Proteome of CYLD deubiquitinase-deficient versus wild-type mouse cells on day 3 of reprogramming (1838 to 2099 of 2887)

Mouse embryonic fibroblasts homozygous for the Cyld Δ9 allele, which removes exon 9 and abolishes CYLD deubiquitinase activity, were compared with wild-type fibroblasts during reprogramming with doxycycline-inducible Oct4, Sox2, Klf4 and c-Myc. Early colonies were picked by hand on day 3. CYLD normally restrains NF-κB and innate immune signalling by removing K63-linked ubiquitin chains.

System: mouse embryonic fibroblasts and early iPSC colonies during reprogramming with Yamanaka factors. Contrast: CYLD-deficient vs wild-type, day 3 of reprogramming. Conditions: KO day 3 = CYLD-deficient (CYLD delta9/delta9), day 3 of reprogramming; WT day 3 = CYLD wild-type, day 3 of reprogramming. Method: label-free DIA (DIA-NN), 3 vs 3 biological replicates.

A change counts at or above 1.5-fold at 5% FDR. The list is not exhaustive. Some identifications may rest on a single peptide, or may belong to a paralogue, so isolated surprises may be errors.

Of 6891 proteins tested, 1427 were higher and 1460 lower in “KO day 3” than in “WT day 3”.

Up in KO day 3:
Gnptab [Q69ZN6]: 1.7×, 3/3 agree; Txndc12 [Q9CQU0]: 1.7×, 3/3 agree; Mrps9 [Q9D7N3]: 1.7×, 3/3 agree; Cars2 [Q8BYM8]: 1.7×, 3/3 agree; Fdxr [Q61578]: 1.7×, 3/3 agree; Rab32 [Q9CZE3]: 1.7×, 3/3 agree; Slc25a10 [Q9QZD8]: 1.7×, 3/3 agree; Sumf1 [Q8R0F3]: 1.7×, 3/3 agree; Znf326 [O88291]: 1.7×, 3/3 agree; Cdipt [Q8VDP6]: 1.7×, 3/3 agree; Emc10 [Q3TAS6]: 1.7×, 3/3 agree; Raly [Q64012]: 1.7×, 3/3 agree; Pdia3 [P27773]: 1.7×, 3/3 agree; Emc4 [Q9CZX9]: 1.7×, 3/3 agree; Rpl7l1 [Q9D8M4]: 1.7×, 3/3 agree; Nup54 [Q8BTS4]: 1.7×, 3/3 agree; Rras2 [P62071]: 1.7×, 3/3 agree; Nat10 [Q8K224]: 1.7×, 3/3 agree; Slirp [Q9D8T7]: 1.7×, 3/3 agree; Smco4 [Q9JIS3]: 1.7×, 3/3 agree; Pum3 [Q8BKS9]: 1.7×, 3/3 agree; Cox15 [Q8BJ03]: 1.7×, 3/3 agree.
Myo1b [P46735]: 1.7×, 3/3 agree; M6pr [P24668]: 1.7×, 3/3 agree; Rpn1 [Q91YQ5]: 1.7×, 3/3 agree; Cd34 [Q64314]: 1.7×, 3/3 agree; Ptgis [O35074]: 1.7×, 3/3 agree; Tomm22 [Q9CPQ3]: 1.7×, 3/3 agree; Rdh13 [Q8CEE7]: 1.7×, 3/3 agree; Macroh2a1 [Q9QZQ8]: 1.7×, 3/3 agree; Smarce1 [O54941]: 1.7×, 3/3 agree; Serpinh1 [P19324]: 1.7×, 3/3 agree; Rab11fip5 [Q8R361]: 1.7×, 3/3 agree; Mpst [Q99J99]: 1.7×, 3/3 agree; Tomm40 [Q9QYA2]: 1.7×, 3/3 agree; Spcs3 [Q6ZWQ7]: 1.7×, 3/3 agree; Hsp90b1 [P08113]: 1.7×, 3/3 agree; Mboat7 [Q8CHK3]: 1.7×, 3/3 agree; Stx8 [O88983]: 1.7×, 3/3 agree; Zdhhc3 [Q8R173]: 1.7×, 3/3 agree; Mrps31 [Q61733]: 1.7×, 3/3 agree; Trmu [Q9DAT5]: 1.7×, 3/3 agree; Rab7a [P51150]: 1.7×, 3/3 agree; Stx16 [Q8BVI5]: 1.7×, 3/3 agree.
Polr2i [P60898]: 1.7×, 3/3 agree; Smim26 [Q3V460]: 1.7×, 3/3 agree; Tefm [Q5SSK3]: 1.7×, 3/3 agree; Ndc1 [Q8VCB1]: 1.7×, 3/3 agree; Fech [P22315]: 1.7×, 3/3 agree; Aaas [P58742]: 1.7×, 3/3 agree; Lmna [P48678]: 1.7×, 3/3 agree; Aldh6a1 [Q9EQ20]: 1.7×, 3/3 agree; Pecr [Q99MZ7]: 1.7×, 3/3 agree; Nipsnap1 [O55125]: 1.7×, 3/3 agree; Caap1 [Q8VDY9]: 1.7×, 3/3 agree; Ociad1 [Q9CRD0]: 1.7×, 3/3 agree; Atp1a2/Atp1a1 [Q6PIE5]: 1.7×, 3/3 agree; Ndufaf4 [Q9D1H6]: 1.7×, 3/3 agree; Aco2 [Q99KI0]: 1.7×, 3/3 agree; Emsy [Q8BMB0]: 1.7×, 3/3 agree; Rpp14 [Q9CQH8]: 1.7×, 3/3 agree; Suclg2 [Q9Z2I8]: 1.7×, 3/3 agree; Oat [P29758]: 1.7×, 3/3 agree; Bdh1 [Q80XN0]: 1.7×, 3/3 agree; Myc [P01108]: 1.7×, 3/3 agree; Mrps11 [Q9DCA2]: 1.7×, 3/3 agree.
Gpaa1 [Q9WTK3]: 1.7×, 3/3 agree; Atp5mg [Q9CPQ8]: 1.7×, 3/3 agree; Cyc1 [Q9D0M3]: 1.7×, 3/3 agree; Qpctl [Q8BH73]: 1.7×, 3/3 agree; Selenot [P62342]: 1.7×, 3/3 agree; Rplp2 [P99027]: 1.7×, 3/3 agree; Slc25a15 [Q9WVD5]: 1.7×, 3/3 agree; Slc19a2 [Q9EQN9]: 1.7×, 3/3 agree; Mrpl18 [Q9CQL5]: 1.7×, 3/3 agree; Mrpl53 [Q9D1H8]: 1.7×, 3/3 agree; Large1 [Q9Z1M7]: 1.7×, 3/3 agree; Ghdc [Q99J23]: 1.7×, 3/3 agree; Alkbh7 [Q9D6Z0]: 1.7×, 3/3 agree; Rdh14 [Q9ERI6]: 1.7×, 3/3 agree; Vdac3 [Q60931]: 1.7×, 3/3 agree; Glg1 [Q61543]: 1.7×, 3/3 agree; Ndufb5 [Q9CQH3]: 1.7×, 3/3 agree; Rab12 [P35283]: 1.7×, 3/3 agree; Fut8 [Q9WTS2]: 1.7×, 3/3 agree; Fgfr1 [P16092]: 1.7×, 3/3 agree; Srfbp1 [Q9CZ91]: 1.7×, 3/3 agree; Sec62 [Q8BU14]: 1.7×, 3/3 agree.
Gnb1 [P62874]: 1.7×, 3/3 agree; Lrpprc [Q6PB66]: 1.7×, 3/3 agree; Loxl3 [Q9Z175]: 1.7×, 3/3 agree; Pip4p2 [Q9CZX7]: 1.7×, 3/3 agree; Rp2 [Q9EPK2]: 1.7×, 3/3 agree; Amacr [O09174]: 1.7×, 3/3 agree; Immt [Q8CAQ8]: 1.7×, 3/3 agree; Notch1 [Q01705]: 1.7×, 3/3 agree; Tmx3 [Q8BXZ1]: 1.7×, 3/3 agree; Ext2 [P70428]: 1.7×, 3/3 agree; Hadh [Q61425]: 1.7×, 3/3 agree; Ldah [Q8BVA5]: 1.7×, 3/3 agree; Slc30a7 [Q9JKN1]: 1.7×, 3/3 agree; Rcl1 [Q9JJT0]: 1.7×, 3/3 agree; Colgalt1 [Q8K297]: 1.7×, 3/3 agree; Rab11b/Rab11a [P46638]: 1.7×, 3/3 agree; Dkk3 [Q9QUN9]: 1.7×, 3/3 agree; Abhd12 [Q99LR1]: 1.7×, 3/3 agree; Cxadr [P97792]: 1.7×, 3/3 agree; Ears2 [Q9CXJ1]: 1.7×, 3/3 agree; Grpel1 [Q99LP6]: 1.7×, 3/3 agree; Hyou1 [Q9JKR6]: 1.7×, 3/3 agree.
Slc38a10 [Q5I012]: 1.7×, 3/3 agree; Ebna1bp2 [Q9D903]: 1.7×, 3/3 agree; Crat [P47934]: 1.7×, 3/3 agree; Alg2 [Q9DBE8]: 1.7×, 3/3 agree; Arxes1/Arxes2 [C0HK79]: 1.7×, 3/3 agree; Tm9sf3 [Q9ET30]: 1.7×, 3/3 agree; Atp1a1 [Q8VDN2]: 1.7×, 3/3 agree; Vim [P20152]: 1.7×, 3/3 agree; Poglut1 [Q8BYB9]: 1.7×, 3/3 agree; Srprb [P47758]: 1.7×, 3/3 agree; Cisd2 [Q9CQB5]: 1.7×, 3/3 agree; Mff [Q6PCP5]: 1.7×, 3/3 agree; Spryd4 [Q91WK1]: 1.7×, 3/3 agree; Maoa [Q64133]: 1.7×, 3/3 agree; Mrpl39 [Q9JKF7]: 1.7×, 3/3 agree; Mrpl3 [Q99N95]: 1.7×, 3/3 agree; Son [Q9QX47]: 1.7×, 3/3 agree; Tmppe [D3Z286]: 1.7×, 3/3 agree; Rer1 [Q9CQU3]: 1.7×, 3/3 agree; Bmpr2 [O35607]: 1.7×, 3/3 agree; Tgfb1i1 [Q62219]: 1.7×, 3/3 agree.

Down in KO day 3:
Osbpl9 [A2A8Z1]: 1.8×, 3/3 agree; Cdc34 [Q8CFI2]: 1.8×, 3/3 agree; Pgpep1 [Q9ESW8]: 1.8×, 3/3 agree; Tyms [P07607]: 1.8×, 3/3 agree; Stip1 [Q60864]: 1.8×, 3/3 agree; Pola1 [P33609]: 1.8×, 3/3 agree; Nob1 [Q8BW10]: 1.8×, 3/3 agree; Lrrc57 [Q9D1G5]: 1.8×, 2/2 agree; Aldh16a1 [Q571I9]: 1.8×, 3/3 agree; Tbce [Q8CIV8]: 1.8×, 3/3 agree; Vipas39 [Q8BGQ1]: 1.8×, 3/3 agree.
Pter [Q60866]: 1.8×, 3/3 agree; Q922M7 (Ashwin): 1.8×, 3/3 agree; Ppp1r21 [Q3TDD9]: 1.8×, 3/3 agree; Ubap2l [Q80X50]: 1.8×, 3/3 agree; Pank4 [Q80YV4]: 1.8×, 3/3 agree; Nudt2 [P56380]: 1.8×, 3/3 agree; Faim [Q9WUD8]: 1.8×, 3/3 agree; Tnfaip2 [Q61333]: 1.8×, 3/3 agree; Tmc8 [Q7TN58]: 1.8×, 3/3 agree; Parg [O88622]: 1.8×, 3/3 agree; Kntc1 [Q8C3Y4]: 1.8×, 3/3 agree.
Hsp90ab1 [P11499]: 1.8×, 3/3 agree; Arfgap1 [Q9EPJ9]: 1.7×, 3/3 agree; Dlgap5 [Q8K4R9]: 1.7×, 3/3 agree; Phax [Q9JJT9]: 1.7×, 3/3 agree; Tbcel [Q8C5W3]: 1.7×, 3/3 agree; Gtf2e2 [Q9D902]: 1.7×, 3/3 agree; Uba52 [P62984]: 1.7×, 3/3 agree; Gatd1 [Q8BFQ8]: 1.7×, 3/3 agree; Naa20 [P61600]: 1.7×, 3/3 agree; Raph1 [F2Z3U3]: 1.7×, 3/3 agree; Gsk3b [Q9WV60]: 1.7×, 3/3 agree.
Rps14 [P62264]: 1.7×, 3/3 agree; Ppp2r5d [Q7TNL5]: 1.7×, 3/3 agree; Tdrd3 [Q91W18]: 1.7×, 3/3 agree; Metap2 [O08663]: 1.7×, 3/3 agree; Sae1 [Q9R1T2]: 1.7×, 3/3 agree; Wars1 [P32921]: 1.7×, 3/3 agree; Psmb6 [Q60692]: 1.7×, 3/3 agree; Rps17 [P63276]: 1.7×, 3/3 agree; Prmt5 [Q8CIG8]: 1.7×, 3/3 agree; Tecpr2 [Q3UH45]: 1.7×, 3/3 agree; Gabpa [Q00422]: 1.7×, 3/3 agree.
Eri1 [Q7TMF2]: 1.7×, 3/3 agree; Glul [P15105]: 1.7×, 3/3 agree; Shcbp1 [Q9Z179]: 1.7×, 3/3 agree; Cnot10 [Q8BH15]: 1.7×, 3/3 agree; Cul1 [Q9WTX6]: 1.7×, 3/3 agree; Pus7 [Q91VU7]: 1.7×, 3/3 agree; Nemf [Q8CCP0]: 1.7×, 3/3 agree; Slc35a1 [Q61420]: 1.7×, 3/3 agree; Eef1akmt1 [Q9CY45]: 1.7×, 3/3 agree; Gmps [Q3THK7]: 1.7×, 3/3 agree; Kti12 [Q9D1R2]: 1.7×, 3/3 agree.
Eif4enif1 [Q9EST3]: 1.7×, 3/3 agree; Cc2d1b [Q8BRN9]: 1.7×, 3/3 agree; Sfn/Ywhag/Ywhae/… [O70456]: 1.7×, 3/3 agree; Nhlrc2 [Q8BZW8]: 1.7×, 3/3 agree; Lrrc41 [Q8K1C9]: 1.7×, 3/3 agree; Spice1 [Q8C804]: 1.7×, 3/3 agree; Pfn2 [Q9JJV2]: 1.7×, 3/3 agree; Pold1 [P52431]: 1.7×, 3/3 agree; Mapk1 [P63085]: 1.7×, 3/3 agree; Papolg [Q6PCL9]: 1.7×, 3/3 agree; Anxa3 [O35639]: 1.7×, 3/3 agree.
Rapgef2 [Q8CHG7]: 1.7×, 3/3 agree; Hypk [Q9CR41]: 1.7×, 3/3 agree; Arnt [P53762]: 1.7×, 2/2 agree; Guk1 [Q64520]: 1.7×, 3/3 agree; Prrx1 [P63013]: 1.7×, 3/3 agree; Gapvd1 [Q6PAR5]: 1.7×, 3/3 agree; Dgkz [Q80UP3]: 1.7×, 2/2 agree; Ptpn12 [P35831]: 1.7×, 3/3 agree; Tigar [Q8BZA9]: 1.7×, 3/3 agree; Agfg1 [Q8K2K6]: 1.7×, 3/3 agree; Dalrd3 [Q6PJN8]: 1.7×, 3/3 agree.
Arhgdib [Q61599]: 1.7×, 3/3 agree; Vars1 [Q9Z1Q9]: 1.7×, 3/3 agree; Hdgf [P51859]: 1.7×, 3/3 agree; Cert1 [Q9EQG9]: 1.7×, 3/3 agree; Chmp2b [Q8BJF9]: 1.7×, 3/3 agree; Msrb3 [Q8BU85]: 1.7×, 3/3 agree; Eif2b2 [Q99LD9]: 1.7×, 3/3 agree; Tagln2 [Q9WVA4]: 1.7×, 3/3 agree; Ywhab [Q9CQV8]: 1.7×, 3/3 agree; C2cd2l [Q80X80]: 1.7×, 3/3 agree; Etf1 [Q8BWY3]: 1.7×, 3/3 agree.
Gyg1 [Q9R062]: 1.7×, 3/3 agree; Ube2m [P61082]: 1.7×, 3/3 agree; Kctd10 [Q922M3]: 1.7×, 3/3 agree; Golph3 [Q9CRA5]: 1.7×, 3/3 agree; Tspoap1 [Q7TNF8]: 1.7×, 3/3 agree; Tnrc6b [Q8BKI2]: 1.7×, 3/3 agree; Cip2a [Q8BWY9]: 1.7×, 3/3 agree; Q91WD4 (UPF0415 protein C7orf25 homolog): 1.7×, 3/3 agree; Pias4 [Q9JM05]: 1.7×, 3/3 agree; Snx12 [O70493]: 1.7×, 3/3 agree; Coro2b [Q8BH44]: 1.7×, 3/3 agree.
Niban2 [Q8R1F1]: 1.7×, 3/3 agree; Paip1 [Q8VE62]: 1.7×, 3/3 agree; Ampd2 [Q9DBT5]: 1.7×, 3/3 agree; Crym [O54983]: 1.7×, 3/3 agree; Spc25 [Q3UA16]: 1.7×, 3/3 agree; Ak5 [Q920P5]: 1.7×, 3/3 agree; Luc7l2/Luc7l [Q7TNC4]: 1.7×, 3/3 agree; Elp3 [Q9CZX0]: 1.7×, 3/3 agree; Fah [P35505]: 1.7×, 3/3 agree; Ywhae [P62259]: 1.7×, 3/3 agree; Mlxip [Q2VPU4]: 1.7×, 3/3 agree.
Arrdc1 [Q99KN1]: 1.7×, 3/3 agree; Nme2 [Q01768]: 1.7×, 3/3 agree; Rbp1 [Q00915]: 1.7×, 3/3 agree; Cdk5rap2 [Q8K389]: 1.7×, 3/3 agree; Ibtk [Q6ZPR6]: 1.7×, 3/3 agree; Herc4 [Q6PAV2]: 1.7×, 3/3 agree; Heatr3 [Q8BQM4]: 1.7×, 3/3 agree; Nudt9 [Q8BVU5]: 1.7×, 3/3 agree; Ufd1 [P70362]: 1.7×, 3/3 agree; Limd2 [Q8BGB5]: 1.7×, 3/3 agree; Fez2 [Q6TYB5]: 1.7×, 3/3 agree.
Nae1 [Q8VBW6]: 1.7×, 3/3 agree; Bola2 [Q8BGS2]: 1.7×, 3/3 agree; Aftph [Q80WT5]: 1.7×, 3/3 agree; Psmg4 [P0C7N9]: 1.7×, 3/3 agree; Ncaph [Q8C156]: 1.7×, 3/3 agree; Mocs3 [A2BDX3]: 1.7×, 3/3 agree; Ptpn11 [P35235]: 1.7×, 3/3 agree; Tab1 [Q8CF89]: 1.7×, 3/3 agree; Hebp1 [Q9R257]: 1.7×, 3/3 agree; Haus8 [Q99L00]: 1.7×, 3/3 agree.